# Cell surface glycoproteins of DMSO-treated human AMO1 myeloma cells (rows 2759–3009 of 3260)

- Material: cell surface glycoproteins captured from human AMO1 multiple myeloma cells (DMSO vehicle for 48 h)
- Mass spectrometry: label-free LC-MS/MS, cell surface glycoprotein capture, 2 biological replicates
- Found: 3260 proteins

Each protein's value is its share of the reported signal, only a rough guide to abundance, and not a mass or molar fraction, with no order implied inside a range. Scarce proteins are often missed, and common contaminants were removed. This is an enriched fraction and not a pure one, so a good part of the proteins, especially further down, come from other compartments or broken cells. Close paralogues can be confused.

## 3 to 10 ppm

| Gene | Accession | Description | Annotated in |
| --- | --- | --- | --- |
| AAR2 | Q9Y312 | Protein AAR2 homolog |  |
| ACAA1 | P09110 | 3-ketoacyl-CoA thiolase, peroxisomal | peroxisome |
| ACSF2 | Q96CM8 | Medium-chain acyl-CoA ligase ACSF2, mitochondrial | mitochondrion |
| ACTR3 | P61158 | Actin-related protein 3 | cytoplasm and cytoskeleton |
| ADH5 | P11766 | Alcohol dehydrogenase class-3 | cytoplasm |
| AFTPH | Q6ULP2 | Aftiphilin | cytoplasm and perinuclear region |
| AGAP3 | Q96P47 | Arf-GAP with GTPase, ANK repeat and PH domain-containing protein 3 | cytoplasm |
| AHCYL1 | O43865 | S-adenosylhomocysteine hydrolase-like protein 1 | endoplasmic reticulum and cytoplasm |
| AKAP17A | Q02040 | A-kinase anchor protein 17A | nucleus |
| ANAPC5 | Q9UJX4 | Anaphase-promoting complex subunit 5 | nucleus and cytoplasm |
| ANP32B | Q92688 | Acidic leucine-rich nuclear phosphoprotein 32 family member B | nucleus and cytoplasm |
| APEX1 | P27695 | DNA repair nuclease/redox regulator APEX1 | nucleus and nucleolus |
| APH1A | Q96BI3 | Gamma-secretase subunit APH-1A | endoplasmic reticulum and Golgi |
| API5 | Q9BZZ5 | Apoptosis inhibitor 5 | nucleus and cytoplasm |
| APOBEC3B | Q9UH17 | DNA dC->dU-editing enzyme APOBEC-3B | nucleus |
| APOL2 | Q9BQE5 | Apolipoprotein L2 | cytoplasm |
| ARHGEF18 | Q6ZSZ5 | Rho guanine nucleotide exchange factor 18 | cytoplasm and cytoskeleton |
| ATP1B1 | P05026 | Sodium/potassium-transporting ATPase subunit beta-1 | cell membrane and apical cell membrane |
| ATXN2 | Q99700 | Ataxin-2 | cytoplasm |
| BECN1 | Q14457 | Beclin-1 | cytoplasm and Golgi |
| BPNT2 | Q9NX62 | Golgi-resident adenosine 3',5'-bisphosphate 3'-phosphatase | Golgi |
| BRIX1 | Q8TDN6 | Ribosome biogenesis protein BRX1 homolog | nucleus and nucleolus |
| BUD31 | P41223 | Protein BUD31 homolog | nucleus |
| C18orf21 | Q32NC0 | UPF0711 protein C18orf21 |  |
| CABLES2 | Q9BTV7 | CDK5 and ABL1 enzyme substrate 2 |  |
| CALM1 | P62158 | Calmodulin |  |
| CAMK1D | Q8IU85 | Calcium/calmodulin-dependent protein kinase type 1D | cytoplasm and nucleus |
| CBX8 | Q9HC52 | Chromobox protein homolog 8 | nucleus |
| CCDC93 | Q567U6 | Coiled-coil domain-containing protein 93 | early endosome |
| CD320 | Q9NPF0 | CD320 antigen | cell membrane |
| CDK13 | Q14004 | Cyclin-dependent kinase 13 | nucleus |
| CLN3 | Q13286 | Battenin | lysosome and late endosome |
| CLNS1A | P54105 | Methylosome subunit pICln | cytoplasm and cytosol |
| CMAS | Q8NFW8 | N-acylneuraminate cytidylyltransferase | nucleus |
| CMPK1 | P30085 | UMP-CMP kinase | nucleus and cytoplasm |
| CPOX | P36551 | Oxygen-dependent coproporphyrinogen-III oxidase, mitochondrial | mitochondrion |
| CUX1 | Q13948 | Protein CASP | Golgi |
| DCP2 | Q8IU60 | m7GpppN-mRNA hydrolase | cytoplasm and p-body |
| DCTPP1 | Q9H773 | dCTP pyrophosphatase 1 | mitochondrion and nucleus |
| DCUN1D5 | Q9BTE7 | DCN1-like protein 5 | nucleus and cytoplasm |
| DECR2 | Q9NUI1 | Peroxisomal 2,4-dienoyl-CoA reductase [(3E)-enoyl-CoA-producing] | peroxisome |
| DEK | P35659 | Protein DEK | nucleus |
| DGLUCY | Q7Z3D6 | D-glutamate cyclase, mitochondrial | mitochondrion |
| DHRS4 | Q9BTZ2 | Dehydrogenase/reductase SDR family member 4 | peroxisome and nucleus |
| DHRS7B | Q6IAN0 | Dehydrogenase/reductase SDR family member 7B | endoplasmic reticulum |
| DOK2 | O60496 | Docking protein 2 |  |
| DPM3 | Q9P2X0 | Dolichol-phosphate mannosyltransferase subunit 3 | endoplasmic reticulum |
| EDEM1 | Q92611 | ER degradation-enhancing alpha-mannosidase-like protein 1 | endoplasmic reticulum |
| EEA1 | Q15075 | Early endosome antigen 1 | cytoplasm and early endosome membrane |
| EIF3J | O75822 | Eukaryotic translation initiation factor 3 subunit J | cytoplasm |
| EIF4E2 | O60573 | Eukaryotic translation initiation factor 4E type 2 | cytoplasm and p-body |
| ELF1 | P32519 | ETS-related transcription factor Elf-1 | nucleus |
| ELFN1 | P0C7U0 | Protein ELFN1 | membrane and cell projection |
| ELOVL5 | Q9NYP7 | Very long chain fatty acid elongase 5 | endoplasmic reticulum and cell projection |
| ELP2 | Q6IA86 | Elongator complex protein 2 | cytoplasm and nucleus |
| EMC10 | Q5UCC4 | ER membrane protein complex subunit 10 | endoplasmic reticulum and secreted |
| ERBIN | Q96RT1 | Erbin | cell junction and hemidesmosome |
| EXOSC9 | Q06265 | Exosome complex component RRP45 | cytoplasm and nucleus |
| EYA3 | Q99504 | Protein phosphatase EYA3 | cytoplasm and nucleus |
| FAM111B | Q6SJ93 | Serine protease FAM111B |  |
| FAM162A | Q96A26 | Protein FAM162A | mitochondrion |
| FECH | P22830 | Ferrochelatase, mitochondrial | mitochondrion |
| FRMD6 | Q96NE9 | FERM domain-containing protein 6 | cytoplasm and cell membrane |
| GAK | O14976 | Cyclin-G-associated kinase | cytoplasm and perinuclear region |
| GCLM | P48507 | Glutamate--cysteine ligase regulatory subunit |  |
| GEN1 | Q17RS7 | Flap endonuclease GEN homolog 1 | nucleus |
| GET4 | Q7L5D6 | Golgi to ER traffic protein 4 homolog | cytoplasm and cytosol |
| GNB2 | P62879 | Guanine nucleotide-binding protein G(I)/G(S)/G(T) subunit beta-2 | cytoplasm and perinuclear region |
| GRSF1 | Q12849 | G-rich sequence factor 1 | mitochondrion and cytoplasm |
| GSK3B | P49841 | Glycogen synthase kinase-3 beta | cytoplasm and nucleus |
| GTF2H4 | Q92759 | General transcription factor IIH subunit 4 | nucleus |
| GUF1 | Q8N442 | Translation factor GUF1, mitochondrial | mitochondrion |
| GUSB | P08236 | Beta-glucuronidase | lysosome |
| HDAC7 | Q8WUI4 | Histone deacetylase 7 | nucleus and cytoplasm |
| HECTD3 | Q5T447 | E3 ubiquitin-protein ligase HECTD3 | cytoplasm and perinuclear region |
| HIBADH | P31937 | 3-hydroxyisobutyrate dehydrogenase, mitochondrial | mitochondrion |
| HIGD1A | Q9Y241 | HIG1 domain family member 1A, mitochondrial | mitochondrion |
| HMGCL | P35914 | Hydroxymethylglutaryl-CoA lyase, mitochondrial | mitochondrion and peroxisome |
| HPS6 | Q86YV9 | BLOC-2 complex member HPS6 | microsome membrane and cytoplasm |
| IDH1 | O75874 | Isocitrate dehydrogenase [NADP] cytoplasmic | cytoplasm and cytosol |
| IDI1 | Q13907 | Isopentenyl-diphosphate Delta-isomerase 1 | peroxisome |
| IFNGR1 | P15260 | Interferon gamma receptor 1 | cell membrane |
| IFRD1 | O00458 | Interferon-related developmental regulator 1 |  |
| IKBKG | Q9Y6K9 | NF-kappa-B essential modulator | cytoplasm and nucleus |
| IMPDH1 | P20839 | Inosine-5'-monophosphate dehydrogenase 1 | cytoplasm and nucleus |
| INTS8 | Q75QN2 | Integrator complex subunit 8 | nucleus and chromosome |
| ISOC2 | Q96AB3 | Isochorismatase domain-containing protein 2 | cytoplasm and nucleus |
| ITGAL | P20701 | Integrin alpha-L | cell membrane |
| JAG1 | P78504 | Protein jagged-1 | membrane and cell membrane |
| KAT8 | Q9H7Z6 | Histone acetyltransferase KAT8 | nucleus and chromosome |
| KDM3A | Q9Y4C1 | Lysine-specific demethylase 3A | cytoplasm and nucleus |
| KLHL6 | Q8WZ60 | Kelch-like protein 6 |  |
| LANCL2 | Q9NS86 | LanC-like protein 2 | nucleus and cytoplasm |
| LENG8 | Q96PV6 | Leukocyte receptor cluster member 8 |  |
| LEO1 | Q8WVC0 | RNA polymerase-associated protein LEO1 | nucleus |
| LPCAT4 | Q643R3 | Lysophospholipid acyltransferase LPCAT4 | endoplasmic reticulum |
| LRFN4 | Q6PJG9 | Leucine-rich repeat and fibronectin type-III domain-containing protein 4 | membrane |
| LSM6 | P62312 | U6 snRNA-associated Sm-like protein LSm6 | cytoplasm and nucleus |
| LYPLAL1 | Q5VWZ2 | Lysophospholipase-like protein 1 | cytoplasm and cytosol |
| MAGEA9 | P43362 | Melanoma-associated antigen 9 |  |
| MAGED1 | Q9Y5V3 | Melanoma-associated antigen D1 | cytoplasm and cell membrane |
| MAPRE1 | Q15691 | Microtubule-associated protein RP/EB family member 1 | cytoplasm and cytoskeleton |
| MARCKS | P29966 | Myristoylated alanine-rich C-kinase substrate | cell membrane and cytoplasm |
| MARK3 | P27448 | MAP/microtubule affinity-regulating kinase 3 | cell membrane and cell projection |
| MAVS | Q7Z434 | Mitochondrial antiviral-signaling protein | mitochondrion and peroxisome |
| MCRS1 | Q96EZ8 | Microspherule protein 1 | nucleus and nucleolus |
| MCUR1 | Q96AQ8 | Mitochondrial calcium uniporter regulator 1 | mitochondrion |
| MED12 | Q93074 | Mediator of RNA polymerase II transcription subunit 12 | nucleus |
| METTL16 | Q86W50 | RNA N(6)-adenosine-methyltransferase METTL16 | nucleus and cytoplasm |
| MFSD1 | Q9H3U5 | Lysosomal dipeptide transporter MFSD1 | lysosome |
| MIA3 | Q5JRA6 | Transport and Golgi organization protein 1 homolog | endoplasmic reticulum |
| MIOS | Q9NXC5 | GATOR2 complex protein MIOS | lysosome |
| MKRN2 | Q9H000 | E3 ubiquitin-protein ligase makorin-2 | cytoplasm and nucleus |
| MPHOSPH6 | Q99547 | M-phase phosphoprotein 6 | nucleus and nucleolus |
| MPI | P34949 | Mannose-6-phosphate isomerase | cytoplasm |
| MRPL17 | Q9NRX2 | Large ribosomal subunit protein bL17m | mitochondrion |
| MRPL48 | Q96GC5 | Large ribosomal subunit protein mL48 | mitochondrion |
| MRPL49 | Q13405 | Large ribosomal subunit protein mL49 | mitochondrion |
| MTF2 | Q9Y483 | Metal-response element-binding transcription factor 2 | nucleus |
| MTPN | P58546 | Myotrophin | cytoplasm and nucleus |
| MYLK | Q15746 | Myosin light chain kinase, smooth muscle | cytoplasm and cell projection |
| MYORG | Q6NSJ0 | Myogenesis-regulating glycosidase | nucleus and endoplasmic reticulum |
| NAA16 | Q6N069 | N-alpha-acetyltransferase 16, NatA auxiliary subunit |  |
| NCAPH2 | Q6IBW4 | Condensin-2 complex subunit H2 | nucleus and chromosome |
| NCOR1 | O75376 | Nuclear receptor corepressor 1 | nucleus |
| NFKB2 | Q00653 | Nuclear factor NF-kappa-B p100 subunit | nucleus and cytoplasm |
| NLN | Q9BYT8 | Neurolysin, mitochondrial | mitochondrion and cytoplasm |
| NOL7 | Q9UMY1 | U3 small nucleolar RNA-associated protein NOL7 | nucleus and nucleolus |
| NRM | Q8IXM6 | Nurim | nucleus |
| NUBP2 | Q9Y5Y2 | Cytosolic Fe-S cluster assembly factor NUBP2 | nucleus and cytoplasm |
| OAS2 | P29728 | 2'-5'-oligoadenylate synthase 2 | cytoplasm and perinuclear region |
| OLA1 | Q9NTK5 | Obg-like ATPase 1 | cytoplasm and nucleus |
| PCMTD2 | Q9NV79 | Protein-L-isoaspartate O-methyltransferase domain-containing protein 2 | cytoplasm |
| PDK3 | Q15120 | [Pyruvate dehydrogenase (acetyl-transferring)] kinase isozyme 3, mitochondrial | mitochondrion |
| PGAM1/PGAM2 | P18669 | Phosphoglycerate mutase 1 |  |
| PGP | A6NDG6 | Glycerol-3-phosphate phosphatase |  |
| PHF2 | O75151 | Lysine-specific demethylase PHF2 | nucleus and nucleolus |
| PHIP | Q8WWQ0 | PH-interacting protein | nucleus |
| PIGN | O95427 | GPI ethanolamine phosphate transferase 1 | endoplasmic reticulum |
| PIM2 | Q9P1W9 | Serine/threonine-protein kinase pim-2 |  |
| PISD | Q9UG56 | Phosphatidylserine decarboxylase proenzyme, mitochondrial | mitochondrion and cytoplasm |
| PKN1 | Q16512 | Serine/threonine-protein kinase N1 | cytoplasm and nucleus |
| PLD3 | Q8IV08 | 5'-3' exonuclease PLD3 | endoplasmic reticulum and lysosome |
| POFUT1 | Q9H488 | GDP-fucose protein O-fucosyltransferase 1 | endoplasmic reticulum |
| POLA1 | P09884 | DNA polymerase alpha catalytic subunit | nucleus and cytoplasm |
| POLR3B | Q9NW08 | DNA-directed RNA polymerase III subunit RPC2 | nucleus and cytoplasm |
| POLR3D | P05423 | DNA-directed RNA polymerase III subunit RPC4 | nucleus |
| PPP1R13L | Q8WUF5 | RelA-associated inhibitor | cytoplasm and nucleus |
| PPP4R1 | Q8TF05 | Serine/threonine-protein phosphatase 4 regulatory subunit 1 |  |
| PPP4R2 | Q9NY27 | Serine/threonine-protein phosphatase 4 regulatory subunit 2 | cytoplasm and cytoskeleton |
| PRDX5 | P30044 | Peroxiredoxin-5, mitochondrial | mitochondrion and cytoplasm |
| PRIM2 | P49643 | DNA primase large subunit |  |
| PSMA6 | P60900 | Proteasome subunit alpha type-6 | cytoplasm and nucleus |
| PSMB5 | P28074 | Proteasome subunit beta type-5 | cytoplasm and nucleus |
| PTPN23 | Q9H3S7 | Tyrosine-protein phosphatase non-receptor type 23 | nucleus and cytoplasm |
| PTPN7 | P35236 | Tyrosine-protein phosphatase non-receptor type 7 | cytoplasm and cytoskeleton |
| PWP2 | Q15269 | Periodic tryptophan protein 2 homolog | nucleus and nucleolus |
| RAB18 | Q9NP72 | Ras-related protein Rab-18 | endoplasmic reticulum and Golgi |
| RAB30 | Q15771 | Ras-related protein Rab-30 | membrane and Golgi |
| RABGAP1L | Q5R372 | Rab GTPase-activating protein 1-like | cytoplasmic vesicle and early endosome |
| RABL6 | Q3YEC7 | Rab-like protein 6 | cytoplasm and nucleus |
| RAC1/RAC3 | P63000 | Ras-related C3 botulinum toxin substrate 1 | cell membrane and melanosome |
| RAD17 | O75943 | Cell cycle checkpoint protein RAD17 | nucleus and chromosome |
| RALA | P11233 | Ras-related protein Ral-A | cell membrane and cleavage furrow |
| RBM12B | Q8IXT5 | RNA-binding protein 12B |  |
| RBM8A | Q9Y5S9 | RNA-binding protein 8A | nucleus and cytoplasm |
| RBX1 | P62877 | E3 ubiquitin-protein ligase RBX1 | cytoplasm and nucleus |
| RELA | Q04206 | Transcription factor p65 | nucleus and cytoplasm |
| RIOK2 | Q9BVS4 | Serine/threonine-protein kinase RIO2 | cytoplasm |
| RIOX1 | Q9H6W3 | Ribosomal oxygenase 1 | nucleus and nucleolus |
| RNMT | O43148 | mRNA cap guanine-N(7) methyltransferase | nucleus |
| RPS6KA1 | Q15418 | Ribosomal protein S6 kinase alpha-1 | nucleus and cytoplasm |
| RRAGA/RRAGB | Q7L523 | Ras-related GTP-binding protein A | cytoplasm and nucleus |
| RRAS2 | P62070 | Ras-related protein R-Ras2 | cell membrane and Golgi |
| RRM2 | P31350 | Ribonucleoside-diphosphate reductase subunit M2 | cytoplasm and nucleus |
| RRP7A | Q9Y3A4 | Ribosomal RNA-processing protein 7 homolog A | nucleus and nucleolus |
| RTRAF | Q9Y224 | RNA transcription, translation and transport factor protein | nucleus and cytoplasm |
| SAGE1 | Q9NXZ1 | Sarcoma antigen 1 | nucleus |
| SARNP | P82979 | SAP domain-containing ribonucleoprotein | nucleus |
| SCAF11 | Q99590 | Protein SCAF11 | nucleus |
| SDCBP | O00560 | Syntenin-1 | cell junction and focal adhesion |
| SEC24D | O94855 | Protein transport protein Sec24D | cytoplasmic vesicle and copii-coated vesicle membrane |
| SERINC1 | Q9NRX5 | Serine incorporator 1 | endoplasmic reticulum |
| SET/SETSIP | Q01105 | Protein SET | cytoplasm and cytosol |
| SETD2 | Q9BYW2 | Histone-lysine N-methyltransferase SETD2 | nucleus and chromosome |
| SH3GLB2 | Q9NR46 | Endophilin-B2 | cytoplasm |
| SLC16A10 | Q8TF71 | Monocarboxylate transporter 10 | cell membrane and basolateral cell membrane |
| SLC23A2 | Q9UGH3 | Solute carrier family 23 member 2 | cell membrane |
| SLC25A17 | O43808 | Peroxisomal membrane protein PMP34 | cytoplasm and peroxisome |
| SLC27A4 | Q6P1M0 | Long-chain fatty acid transport protein 4 | endoplasmic reticulum |
| SLC35A2 | P78381 | UDP-galactose translocator | endoplasmic reticulum and Golgi |
| SLC38A7 | Q9NVC3 | Sodium-coupled neutral amino acid transporter 7 | lysosome and cell projection |
| SLCO5A1 | Q9H2Y9 | Solute carrier organic anion transporter family member 5A1 | cell membrane |
| SMARCAL1 | Q9NZC9 | SWI/SNF-related matrix-associated actin-dependent regulator of chromatin subfamily A-like protein 1 | nucleus |
| SMG9 | Q9H0W8 | Nonsense-mediated mRNA decay factor SMG9 |  |
| SRBD1 | Q8N5C6 | S1 RNA-binding domain-containing protein 1 |  |
| SRP9 | P49458 | Signal recognition particle 9 kDa protein | cytoplasm |
| SRPK1 | Q96SB4 | SRSF protein kinase 1 | cytoplasm and nucleus |
| SSB | P05455 | Lupus La protein | nucleus |
| SSTR3 | P32745 | Somatostatin receptor type 3 | cell membrane |
| STAU2 | Q9NUL3 | Double-stranded RNA-binding protein Staufen homolog 2 | cytoplasm and nucleus |
| STX4 | Q12846 | Syntaxin-4 | cell membrane and cell projection |
| SUPV3L1 | Q8IYB8 | ATP-dependent RNA helicase SUPV3L1, mitochondrial | nucleus and mitochondrion |
| TAF1/TAF1L | P21675 | Transcription initiation factor TFIID subunit 1 | nucleus |
| TBC1D10B | Q4KMP7 | TBC1 domain family member 10B | cytoplasm and cell membrane |
| TBC1D17 | Q9HA65 | TBC1 domain family member 17 | cytoplasmic vesicle and autophagosome |
| TBC1D4 | O60343 | TBC1 domain family member 4 | cytoplasm |
| TESC | Q96BS2 | Calcineurin B homologous protein 3 | nucleus and cytoplasm |
| TFB1M | Q8WVM0 | Dimethyladenosine transferase 1, mitochondrial | mitochondrion |
| THEM4 | Q5T1C6 | Acyl-coenzyme A thioesterase THEM4 | cell membrane and cell projection |
| THNSL1 | Q8IYQ7 | Threonine synthase-like 1 |  |
| THOC6 | Q86W42 | THO complex subunit 6 | nucleus |
| TIAL1 | Q01085 | Nucleolysin TIAR | nucleus and cytoplasm |
| TKT | P29401 | Transketolase |  |
| TMED1 | Q13445 | Transmembrane emp24 domain-containing protein 1 | cell membrane and endoplasmic reticulum |
| TMEM131 | Q92545 | Transmembrane protein 131 | membrane |
| TMEM63B | Q5T3F8 | Mechanosensitive cation channel TMEM63B | cell membrane and endoplasmic reticulum |
| TNFRSF18 | Q9Y5U5 | Tumor necrosis factor receptor superfamily member 18 | cell membrane and secreted |
| TNKS1BP1 | Q9C0C2 | 182 kDa tankyrase-1-binding protein | nucleus and cytoplasm |
| TNPO2 | O14787 | Transportin-2 | cytoplasm and nucleus |
| TOE1 | Q96GM8 | Target of EGR1 protein 1 | nucleus and nucleolus |
| TOPBP1 | Q92547 | DNA topoisomerase 2-binding protein 1 | nucleus and chromosome |
| TOR1A | O14656 | Torsin-1A | endoplasmic reticulum and nucleus |
| TRAM2 | Q15035 | Translocating chain-associated membrane protein 2 | membrane |
| TRAPPC12 | Q8WVT3 | Trafficking protein particle complex subunit 12 | endoplasmic reticulum and nucleus |
| TRAPPC3 | O43617 | Trafficking protein particle complex subunit 3 | Golgi and endoplasmic reticulum |
| TRIM27 | P14373 | Zinc finger protein RFP | nucleus and cytoplasm |
| TRIM56 | Q9BRZ2 | E3 ubiquitin-protein ligase TRIM56 | cytoplasm |
| TRMT112 | Q9UI30 | Multifunctional methyltransferase subunit TRM112-like protein | nucleus and nucleoplasm |
| TSG101 | Q99816 | Tumor susceptibility gene 101 protein | cytoplasm and early endosome membrane |
| TST | Q16762 | Thiosulfate sulfurtransferase | mitochondrion |
| TTC13 | Q8NBP0 | Tetratricopeptide repeat protein 13 |  |
| TTYH3 | Q9C0H2 | Protein tweety homolog 3 | cell membrane |
| TUBA1C | Q9BQE3 | Tubulin alpha-1C chain | cytoplasm and cytoskeleton |
| TUBGCP6 | Q96RT7 | Gamma-tubulin complex component 6 | cytoplasm and cytoskeleton |
| TXNDC12 | O95881 | Thioredoxin domain-containing protein 12 | endoplasmic reticulum |
| TYMP | P19971 | Thymidine phosphorylase |  |
| TYMS | P04818 | Thymidylate synthase | nucleus and cytoplasm |
| UBE2L6 | O14933 | Ubiquitin/ISG15-conjugating enzyme E2 L6 |  |
| UBE4B | O95155 | Ubiquitin conjugation factor E4 B | cytoplasm and nucleus |
| UBXN4 | Q92575 | UBX domain-containing protein 4 | endoplasmic reticulum and nucleus |
| UHRF1 | Q96T88 | E3 ubiquitin-protein ligase UHRF1 | nucleus |
| WAC | Q9BTA9 | WW domain-containing adapter protein with coiled-coil | nucleus |
| WAS | P42768 | Actin nucleation-promoting factor WAS | cytoplasm and cytoskeleton |
| WDR74 | Q6RFH5 | WD repeat-containing protein 74 | nucleus and nucleolus |
| WDR77 | Q9BQA1 | Methylosome protein WDR77 | nucleus and cytoplasm |
| XPNPEP1 | Q9NQW7 | Xaa-Pro aminopeptidase 1 | cytoplasm and cytosol |
| ZC3HAV1L | Q96H79 | Zinc finger CCCH-type antiviral protein 1-like |  |
| ZGPAT | Q8N5A5 | Zinc finger CCCH-type with G patch domain-containing protein | nucleus |
| ZNF131 | P52739 | Zinc finger protein 131 | nucleus |
| ZNF316 | A6NFI3 | Zinc finger protein 316 | nucleus |